**Gallus gallus ATP5J (ATP synthase-coupling factor 6, mitochondrial)**

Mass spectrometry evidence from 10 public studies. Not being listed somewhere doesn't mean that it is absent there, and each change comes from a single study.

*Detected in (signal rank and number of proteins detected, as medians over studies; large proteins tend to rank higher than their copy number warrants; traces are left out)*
- liver  rank 110 of 3300 (2 studies, 87 to 140)
- DT40 cells  rank 290 of 6100 (1 study)
- brain  rank 370 of 6300 (1 study)
- skeletal muscle  rank 160 of 1000 (1 study)
- midbrain  rank 560 of 5800 (1 study)
- embryonic fibroblasts  rank 370 of 2300 (1 study)
- breast muscle  rank 790 of 1300 (1 study)
- bursa of Fabricius (Gallus gallus with Reticuloendotheliosis virus)  rank 2900 of 5600 (1 study)

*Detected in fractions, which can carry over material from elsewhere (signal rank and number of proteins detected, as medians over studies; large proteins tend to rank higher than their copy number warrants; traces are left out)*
- pectoralis major muscle, sarcoplasmic reticulum  rank 130 of 1700 (1 study)

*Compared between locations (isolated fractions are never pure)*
- Gallus gallus embryo cells | migrasomes (trypsin) vs cell body | 2.5× higher (n=2)